**Sus scrofa ATP5F1C ATP synthase subunit gamma**

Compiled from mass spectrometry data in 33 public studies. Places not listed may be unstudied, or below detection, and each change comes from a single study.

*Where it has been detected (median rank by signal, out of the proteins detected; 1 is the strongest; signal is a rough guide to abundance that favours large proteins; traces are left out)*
heart  rank 37 of 2400 (1 study)
heart  rank 42 of 1400 (1 study)
heart left ventricle  rank 68 of 2400 (2 studies, 66 to 71)
anterior pituitary cells  rank 160 of 6400 (1 study)
kidney  rank 120 of 3300 (1 study)
jejunum  rank 130 of 3500 (1 study)
caudate nucleus  rank 170 of 5100 (1 study)
cecum  rank 140 of 3500 (1 study)
proximal colon  rank 140 of 3500 (1 study)
longissimus dorsi muscle  rank 180 of 5100 (1 study)
ileum  rank 150 of 3300 (1 study)
pancreatic ductal organoids  rank 240 of 8300 (1 study)
distal colon  rank 170 of 3200 (1 study)
cerebral cortex  rank 210 of 4600 (1 study)
granulosa cells  rank 170 of 3100 (1 study)
skeletal muscle  rank 160 of 1900 (2 studies, 160 to 170)
sperm  rank 170 of 1700 (1 study)
vocal fold  rank 170 of 1600 (1 study)
liver  rank 260 of 3700 (2 studies, 160 to 350)
sperm  rank 180 of 1800 (1 study)
stomach pylorus  rank 260 of 3000 (1 study)
pancreas  rank 400 of 6500 (2 studies, 300 to 500)
lung  rank 340 of 4600 (1 study)
glomerulus  rank 190 of 1400 (1 study)
IPEC-J2 cells (Sus scrofa with Salmonella enterica)  rank 240 of 2100 (1 study)
IPEC-J2 cells  rank 270 of 2000 (1 study)
jejunum  rank 300 of 1300 (1 study)
small intestine submucosa  rank 320 of 1300 (1 study)
lung  rank 630 of 4200 (2 studies, 560 to 690)
breast  rank 460 of 2200 (1 study)
artery  rank 460 of 2100 (1 study)
fermented sausage (Sus scrofa with Lactococcus lactis)  rank 480 of 1900 (1 study)
lung lower lobe  rank 630 of 3200 (1 study)
jejunum (Sus scrofa domesticus with Porcine epidemic diarrhea virus)  rank 410 of 1300 (1 study)
endometrium  rank 900 of 5100 (1 study)
lung upper lobe  rank 700 of 2900 (1 study)
airway leukocytes  rank 640 of 2400 (1 study)
skeletal muscle  rank 370 of 780 (1 study)
duodenum  rank 1300 of 3500 (1 study)

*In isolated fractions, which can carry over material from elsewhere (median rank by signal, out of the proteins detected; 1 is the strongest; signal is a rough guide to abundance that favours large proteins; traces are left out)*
gastric parietal cells, stimulation-associated vesicles  rank 230 of 2400 (1 study)
liver, microsomes  rank 310 of 1800 (1 study)
liver, microsomes  rank 320 of 1600 (1 study)
gastric parietal cells, tubulovesicles  rank 430 of 2400 (1 study)
artery, decellularized extracellular matrix  rank 520 of 2400 (1 study)

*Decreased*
skeletal muscle (tibialis cranialis) of 3.5-month-old pigs | Duchenne muscular dystrophy model (DMD exon 52 deletion) vs wild type | 2.1x (n=3)